Title: ZMO1851 (Flavodoxin) in Zymomonas mobilis

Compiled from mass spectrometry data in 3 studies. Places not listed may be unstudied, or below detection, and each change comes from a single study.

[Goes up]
- aerobic vs anaerobic growth, rich medium, stationary phase — Zymomonas mobilis ZM4 cells grown in rich medium with glucose — quantified only in RMG aerobic stationary (n=3)
- minimal vs rich medium, anaerobic, growth phase — Zymomonas mobilis ZM4 cells grown in minimal medium with glucose vs Zymomonas mobilis ZM4 cells grown in rich medium with glucose — quantified only in MMG anaerobic growth (n=3)
- minimal vs rich medium, anaerobic, stationary phase — Zymomonas mobilis ZM4 cells grown in minimal medium with glucose vs Zymomonas mobilis ZM4 cells grown in rich medium with glucose — quantified only in MMG anaerobic stationary (n=3)
- ammonium-limited shift to N2 fixation (1 h) vs ammonium-replete control at 1 h — anaerobic minimal-medium cultures of Zymomonas mobilis ZM4 grown on glucose — 5.1x (n=2)
- 6 h vs first sample during ammonium-limited shift to N2 fixation — anaerobic minimal-medium cultures of Zymomonas mobilis ZM4 grown on glucose — 210x (n=3)
- 25% hydrolysate vs minimal medium — Zymomonas mobilis ZM4 cultures grown anaerobically — 6.4x (n=3)
- 50% hydrolysate vs minimal medium — Zymomonas mobilis ZM4 cultures grown anaerobically — 13x (n=3)
- 100% hydrolysate vs minimal medium — Zymomonas mobilis ZM4 cultures grown anaerobically — 7.8x (n=3)